== Homo sapiens Guanylate-binding protein 4 (GBP4) [Q96PP9] ==

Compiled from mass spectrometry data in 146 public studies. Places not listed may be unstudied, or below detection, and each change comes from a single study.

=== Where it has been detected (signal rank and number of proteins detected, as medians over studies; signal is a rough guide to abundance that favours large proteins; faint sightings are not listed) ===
* pleura | rank 540 of 5500 (1 study)
* THP-1 cells (Homo sapiens with Mycobacterium marinum) | rank 500 of 3100 (1 study)
* NALM-6 cells | rank 930 of 8100 (1 study)
* OCI-Ly1 cells | rank 1200 of 7900 (1 study)
* KBM-7 cells | rank 1300 of 7500 (1 study)
* B cells | rank 1100 of 4900 (2 studies, 960 to 1300)
* monocyte-derived macrophages | rank 1200 of 3700 (4 studies, 640 to 1300)
* induced regulatory T cells | rank 1400 of 3500 (1 study)
* KG-1a cells | rank 1800 of 6000 (1 study)
* CD34+ hematopoietic stem/progenitor cells | rank 1900 of 7000 (1 study)
* activated CD4+ T cells | rank 1400 of 3400 (1 study)
* intermediate monocytes | rank 1600 of 4100 (1 study)
* blood platelets | rank 1600 of 4100 (1 study)
* A431 cells | rank 2200 of 7900 (1 study)
* NBL-S cells | rank 1600 of 3900 (1 study)
* macrophages | rank 1600 of 3600 (2 studies, 1400 to 1700)
* tumor interstitial fluid | rank 1300 of 2200 (1 study)
* urine | rank 1300 of 2300 (1 study)
* KGN cells | rank 2000 of 4600 (2 studies, 1100 to 3000)
* pancreas | rank 2400 of 6200 (1 study)
* lentoid bodies | rank 2900 of 8700 (1 study)
* naive T cells | rank 2300 of 5400 (1 study)
* THP-1 macrophages | rank 2300 of 5200 (2 studies, 1700 to 2800)
* CD8+ CAR-T cells | rank 2600 of 6400 (1 study)
* MEG-01 cells | rank 2800 of 7300 (2 studies, 2700 to 2900)
* SEM cells | rank 3000 of 8100 (1 study)
* lung | rank 3100 of 8800 (3 studies, 2300 to 4800)
* peripheral blood leukemia cells | rank 2600 of 5700 (2 studies, 2500 to 2700)
* CD34+ bone marrow cells | rank 2200 of 4100 (1 study)
* pancreatic stroma | rank 2500 of 5300 (1 study)
* memory T cells | rank 2600 of 5500 (1 study)
* melanoma | rank 3000 of 7400 (2 studies, 1900 to 4100)
* nasal mucosa | rank 2200 of 4000 (1 study)
* head and neck squamous cell carcinoma tumor | rank 3400 of 9200 (1 study)
* T-ALL cells | rank 3100 of 7500 (1 study)
* SCaBER cells | rank 2600 of 5400 (1 study)
* pancreatic tumor | rank 3300 of 8200 (2 studies, 2500 to 4000)
* CD4+CCR6+ T cells | rank 2600 of 5000 (1 study)
* MOLT-4 cells | rank 2800 of 5600 (2 studies, 2600 to 3000)
* CD8+ T cells | rank 2000 of 2900 (1 study)
* mobilized peripheral blood CD34+ cells | rank 3500 of 8300 (1 study)
* monocytes | rank 2200 of 3200 (1 study)
* peripheral blood mononuclear cells | rank 3100 of 6300 (3 studies, 2800 to 3600)
* breast tumor | rank 3200 of 6700 (1 study)
* SD-1 cells | rank 3000 of 5700 (1 study)
* T cells | rank 2800 of 5100 (3 studies, 2000 to 3100)
* OCI-AML3 cells | rank 2600 of 4300 (1 study)
* HUVEC | rank 3200 of 6400 (2 studies, 1400 to 5100)
* iPSC-derived cardiomyocytes | rank 3200 of 6500 (1 study)
* HMy2.C1R cells | rank 3600 of 7700 (1 study)
* exocrine pancreas parenchyma | rank 3100 of 5900 (1 study)
* ovarian tumor | rank 3500 of 7300 (3 studies, 3000 to 5100)
* high-grade glioma | rank 2800 of 4600 (1 study)
* T2 cells | rank 2800 of 4700 (1 study)
* HEL92.1.7 cells | rank 3200 of 5800 (1 study)
* HEL cells | rank 3200 of 5500 (1 study)
* monocyte-derived mature dendritic cells | rank 2700 of 3900 (1 study)
* liver | rank 3200 of 5600 (3 studies, 2500 to 4600)
* PNT1A cells | rank 3200 of 5300 (1 study)
* SET-2 cells | rank 3300 of 5900 (1 study)
* kidney | rank 3500 of 6400 (1 study)
* Calu-3 cells (Homo sapiens with Severe acute respiratory syndrome coronavirus 2) | rank 3800 of 7400 (1 study)
* colorectal tumor | rank 4400 of 10000 (1 study)
* bronchoalveolar lavage fluid | rank 3000 of 4600 (1 study)
* umbilical vein endothelial cells | rank 3400 of 5900 (2 studies, 3200 to 3700)
* pericytes (Homo sapiens with Severe acute respiratory syndrome coronavirus 2) | rank 3700 of 6500 (1 study)
* keratinocytes | rank 3000 of 4300 (1 study)
* metastatic pancreatic ductal adenocarcinoma tumor | rank 3800 of 7000 (1 study)
* urinary bladder | rank 3100 of 4600 (1 study)
* lung tumor | rank 3800 of 6600 (3 studies, 2300 to 3800)
* pericytes | rank 3800 of 6500 (1 study)
* K562 cells | rank 4200 of 8100 (3 studies, 4100 to 5600)
* oral squamous cell carcinoma | rank 3200 of 4600 (1 study)
* Capan-2 cells | rank 3300 of 4900 (1 study)
* pericytes (Homo sapiens with Human immunodeficiency virus 1 with Severe acute respiratory syndrome coronavirus 2) | rank 3800 of 6500 (1 study)
* ME-1 cells | rank 3600 of 5800 (1 study)
* right atrium | rank 3500 of 5200 (1 study)
* CD4+ CAR-T cells | rank 3500 of 5100 (1 study)
* tumor | rank 3900 of 6200 (1 study)
* synovial membrane | rank 4200 of 7000 (1 study)
* lymphoma cell lines | rank 4800 of 9100 (1 study)
* vertebra bone marrow | rank 3800 of 5400 (1 study)
* NB4 cells | rank 4000 of 6000 (1 study)
* articular chondrocytes | rank 4400 of 7200 (1 study)
* endothelial colony forming cells | rank 4900 of 8300 (1 study)
* liver sinusoidal endothelial cells | rank 4600 of 6800 (1 study)
* HaCaT cells | rank 5100 of 8400 (1 study)
* AML cells | rank 4600 of 6600 (1 study)
* MDA-MB-231 cells | rank 5100 of 7900 (2 studies, 4300 to 5900)
* iPSC-derived astrocytes (Homo sapiens with JC polyomavirus) | rank 5100 of 7600 (1 study)
* liver endothelial cells | rank 5500 of 8400 (1 study)
* blood outgrowth endothelial cells | rank 5600 of 8300 (1 study)
* MDA-MB-468 cells | rank 7100 of 11000 (1 study)

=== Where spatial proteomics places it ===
* cytosol | NCI-H2009 cells, SGBS preadipocytes

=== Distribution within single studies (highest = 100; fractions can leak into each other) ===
* esophagus cancer cell lines 100, upper aerodigestive tract cancer cell lines 73, pancreas cancer cell lines 52, bone cancer cell lines 39, down to biliary tract cancer cell lines 19
* HCC70 cells 100, HCC1937 cells 54, BT-549 cells 38, HCC1187 cells 24, down to HCC1569 cells 18
* HCC38 cells 100, MDA-MB-157 cells 30, SUM149PT cells 21, HCC1419 cells 18, down to T47D cells 14
* MDA-MB-231 cells 100, HCC1937 cells 76, HCC1599 cells 57, BT-549 cells 54, down to SUM185PE cells 31
* KG-1a cells 100, SD-1 cells 39, HEL92.1.7 cells 30, SET-2 cells 30, down to MV4-11 cells 3
* DND-41 cells 100, SUP-B15 cells 82, COG-LL-355h cells 73, NALM-6 cells 73, down to HPB-ALL cells 10
* A431 cells 100, LPS141 cells 11, SK-MEL-2 cells 8

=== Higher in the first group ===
* gefitinib (48 h) vs untreated, both with control siRNA — human A431 epidermoid carcinoma cells — 1.5-fold (n=3)
* gefitinib (48 h) vs untreated, both with BCL6 siRNA — human A431 epidermoid carcinoma cells — 1.5-fold (n=3)
* influenza A virus infection (18 h) vs mock — human A549 cells — 4.9-fold (n=3)
* TGS1 knockdown vs control shRNA — human acute myeloid leukaemia cells — 1.5-fold (n=3)
* interferon gamma vs untreated — cultured human aortic endothelial cells — 56-fold (n=2)
* interferon gamma vs untreated — human blood outgrowth endothelial cells grown in culture — 47-fold (n=3)
* interferon gamma vs untreated — cultured human brain endothelial cells — 120-fold (n=3)
* TNFa-mix vs untreated — human Caco-2 cells — 33-fold (n=6)
* ancestral SARS-CoV-2 (3 days) vs UV-inactivated ancestral virus — human Calu-3 lung adenocarcinoma cells — 3.2-fold (n=3)
* ancestral SARS-CoV-2 (3 days) vs not infected — human Calu-3 lung adenocarcinoma cells — 3.2-fold (n=3)
* alpha variant SARS-CoV-2 (3 days) vs not infected — human Calu-3 lung adenocarcinoma cells — 2.8-fold (n=3)
* ancestral SARS-CoV-2 (7 days) vs UV-inactivated ancestral virus — human Calu-3 lung adenocarcinoma cells — 2.9-fold (n=3); this study has 2 more such comparisons
* interferon gamma vs untreated — cultured human cardiac endothelial cells — 56-fold (n=3)
* 100 U interferon-beta vs vehicle at time point 6 — primary human CD4 T cells — 1.9-fold (n=4)
* interferon gamma (600 ng/ml, 48 h) vs DMSO vehicle control — colorectal cancer patient-derived organoid cells expanded in culture — 18-fold (n=3)
* LIN28B siRNA vs non-targeting control siRNA — human Daoy medulloblastoma cells — 1.5-fold (n=3)
* Sendai virus infection vs uninfected — subcellular fractions of human fibroblast cells — 2.2-fold (n=3)
* Sendai virus (6 h) vs uninfected — human fibroblast cells — 2.2-fold (n=2)
* Sendai virus (8 h) vs uninfected — human fibroblast cells — 5.5-fold (n=2)
* USP18 knockout vs wild type, both treated with IFN — human HAP1 cells — quantified only in KO + IFN (n=3)
* IFNα2a vs untreated, in USP18 knockout — human HAP1 cells — quantified only in KO + IFN (n=3)
* interferon gamma vs untreated — cultured human umbilical vein endothelial cells — 29-fold (n=3)
* IFNγ plus LPS (48 h) vs untreated — macrophages differentiated from human induced pluripotent stem cells — quantified only in M1 IFNγ+LPS (n=3)
* IFNγ plus LPS vs IL-4 (48 h) — macrophages differentiated from human induced pluripotent stem cells — quantified only in M1 IFNγ+LPS (n=3)
* LPS (6 h) vs unstimulated — human iPSC-derived macrophages (KOLF2 line) differentiated in culture — 2.3-fold (n=3)
* LPS (24 h) vs unstimulated — human iPSC-derived macrophages (KOLF2 line) differentiated in culture — 2.3-fold (n=3)
* CTL019 CAR-T cells (3 days) vs no CAR-T cells, non-targeting control — human JeKo-1 mantle cell lymphoma cells with CRISPR activation — quantified only in control + CAR-T (n=3)
* imatinib-resistant ImR vs parental K562, both drug-free — human K562 chronic myeloid leukemia cells and their imatinib-resistant derivative ImR — 4.5-fold (n=4)
* interferon gamma vs untreated — cultured human kidney endothelial cells — 46-fold (n=3)
* interferon gamma vs untreated — cultured human liver endothelial cells — 33-fold (n=3)
* interferon gamma vs untreated — cultured human lung endothelial cells — 54-fold (n=3)
* classical Hodgkin lymphoma cells vs small lymphocytic lymphoma cells — laser-microdissected cells from FFPE lymph node tissue of a patient with composite lymphoma — 2.6-fold (n=4, technical repeats)
* IFNγ (250 U/ml, 48 h) vs untreated — human MD55A3 melanoma cells — 22-fold (n=2)
* palbociclib (7 days) vs DMSO, in serum-containing medium — human MDA-MB-231 breast cancer cells — 2.1-fold (n=2)
* palbociclib (7 days) vs DMSO, serum-free medium for the last 24 h — human MDA-MB-231 breast cancer cells — 1.4-fold (n=3)
* M1 polarization (LPS + IFN-gamma) vs M2 polarization (IL-4 + IL-13) — in vitro polarized macrophages derived from blood monocytes of healthy donors — 59-fold (n=3)
* IFN-γ (24 h) vs no IFN-γ, both with negative control siRNA — human NCI-H1944 lung adenocarcinoma cells — 4.8-fold (n=3)
* IFN-γ (48 h) vs no IFN-γ, both with negative control siRNA — human NCI-H1944 lung adenocarcinoma cells — 2.7-fold (n=3)
* IFN-γ (24 h) vs no IFN-γ, both with PTP4A1 siRNA — human NCI-H1944 lung adenocarcinoma cells — 5.5-fold (n=3)
* IFN-γ (48 h) vs no IFN-γ, both with PTP4A1 siRNA — human NCI-H1944 lung adenocarcinoma cells — 3.2-fold (n=3)
* DOT1L inhibitor vs DMSO — human OCI-Ly8 diffuse large B cell lymphoma cells — 2-fold (n=4)
* EZH2 inhibitor vs DMSO — human OCI-Ly8 diffuse large B cell lymphoma cells — 1.9-fold (n=4)
* DOT1L inhibitor plus EZH2 inhibitor vs DMSO — human OCI-Ly8 diffuse large B cell lymphoma cells — 16-fold (n=4)
* PC3 prostate cancer cells vs benign RWPE-1 cells, both in MEM — human PC3 prostate cancer cells vs human RWPE-1 benign prostate epithelial cells — 2.3-fold (n=3)
* IFNγ priming vs no priming, both infected with EPEC-1 for 2 h — human SNU-C5 colorectal cancer cells — 32-fold (n=2)
* DOT1L inhibitor vs DMSO — human SU-DHL-6 diffuse large B cell lymphoma cells — 1.6-fold (n=4)
* EZH2 inhibitor vs DMSO — human SU-DHL-6 diffuse large B cell lymphoma cells — 2.1-fold (n=4)
* DOT1L inhibitor plus EZH2 inhibitor vs DMSO — human SU-DHL-6 diffuse large B cell lymphoma cells — 2.6-fold (n=4)
* Semliki Forest virus infection vs mock — human THP-1 cells — 2.2-fold (n=4)
* interferon alpha (10 ng/mL, 16 h) vs untreated — human THP-1 monocytic cells — 2.4-fold (n=3)
* 40 nM bis-HTE-dd-cGAMP for 18 h vs untreated — human THP-1 monocytic cells — 5.6-fold (n=4)
* MVA infection (12 h) vs mock-infected (12 h) — PMA-differentiated human THP-1 macrophages — 1.9-fold (n=2)
* MVA infection with cytosine arabinoside (12 h) vs mock-infected (12 h) — PMA-differentiated human THP-1 macrophages — 2.5-fold (n=2)
* heat-inactivated MVA (12 h) vs mock-infected (12 h) — PMA-differentiated human THP-1 macrophages — 21-fold (n=2)
* M1 polarization (LPS + IFN-γ, 24 h) vs resting M0, wild-type cells — secretome (serum-free conditioned medium) of PMA-differentiated human THP-1 macrophages — quantified only in WT M1 (n=3)
* M1 polarization (LPS + IFN-γ, 24 h) vs resting M0, serglycin knockout cells — secretome (serum-free conditioned medium) of PMA-differentiated human THP-1 macrophages — quantified only in KO M1 (n=3)
* M1-like polarization (IFN-gamma + LPS) vs M0 macrophages — PMA-differentiated human THP-1 macrophages — quantified only in M1 (n=3)

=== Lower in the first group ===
* 22Rv1 prostate cancer cells vs benign RWPE-1 cells, both in MEM — human 22Rv1 prostate cancer cells vs human RWPE-1 benign prostate epithelial cells — quantified only in RWPE-1 MEM (n=3)
* EBV infection (28 days) vs uninfected — primary B cells isolated from human peripheral blood and cultured — 1.7-fold (n=3)
* iPSC 201B7 vs parental dermal fibroblasts — human induced pluripotent stem cells 201B7 vs human dermal fibroblasts HDF1388 in culture — quantified only in Fibroblasts (n=3)
* LNCaP prostate cancer cells vs benign RWPE-1 cells, both in MEM — human LNCaP prostate cancer cells vs human RWPE-1 benign prostate epithelial cells — quantified only in RWPE-1 MEM (n=3)
* M2a vs M1 polarization, both in 2D culture — human macrophages cultured on type I collagen — 5-fold (n=2)
* E14 (1 µM, 18 h) vs DMSO — human MM.1S multiple myeloma cells — 5.6-fold (n=4)
* M2a (M-CSF, then IL-4 and IL-13) vs M1 (GM-CSF, then LPS and IFN-γ) — primary human monocyte-derived macrophages differentiated in vitro from blood CD14+ monocytes — quantified only in M1 (n=4)
* EZH2 inhibitor vs DMSO — human OCI-Ly18 diffuse large B cell lymphoma cells — quantified only in DMSO (n=4)
* differentiated vs undifferentiated, wild type — human SH-SY5Y neuroblastoma cells — quantified only in Undiff WT (n=3)
* MZ1-resistant vs parental — human SUM159 breast cancer cells — 4.1-fold (n=4)
* 2-bromopalmitate vs DMSO vehicle — PMA-differentiated human THP-1 macrophages stimulated with LPS and IFNγ for 3 h — 2.4-fold (n=3)

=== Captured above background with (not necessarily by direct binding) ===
* V5-MX2 pull-down vs V5-EGFP pull-down, both after IFNα — anti-V5 pull-downs from human A549 cells expressing doxycycline-induced V5-tagged proteins — quantified only in MX2 IFN (n=3)

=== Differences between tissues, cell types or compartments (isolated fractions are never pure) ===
* nucleus vs cytosol, resting cells — Homo sapiens CD4+ T cells — 4.4-fold lower (n=3)
* membrane/organelle fraction vs cytosol, resting cells — Homo sapiens CD4+ T cells — 3.1-fold lower (n=3)

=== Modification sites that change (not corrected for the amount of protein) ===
* K247 GlyGly(K) remnant of ubiquitin and ISG15 conjugation (Q96PP9): ISG15 knockdown vs control — lipid droplets isolated from oleic acid-treated, Mycobacterium tuberculosis-infected human THP-1 macrophages — 4.8-fold lower (n=3)
* K601 GlyGly(K) remnant of ubiquitin and ISG15 conjugation (Q96PP9): ISG15 knockdown vs control — lipid droplets isolated from oleic acid-treated, Mycobacterium tuberculosis-infected human THP-1 macrophages — 2.1-fold higher (n=3)
* K634 GlyGly(K) remnant of ubiquitin and ISG15 conjugation (Q96PP9): ISG15 knockdown vs control — lipid droplets isolated from oleic acid-treated, Mycobacterium tuberculosis-infected human THP-1 macrophages — 2.6-fold higher (n=3)
* K66 GlyGly(K) remnant of ubiquitin and ISG15 conjugation (Q96PP9): ISG15 knockdown vs control — lipid droplets isolated from oleic acid-treated, Mycobacterium tuberculosis-infected human THP-1 macrophages — quantified only in Control (n=3)
* S626 phosphorylation (Q96PP9): 30 min anti-IgM stimulation vs unstimulated, both with DMSO solvent — human BL-2 Burkitt lymphoma cells — 1.5-fold lower (n=2)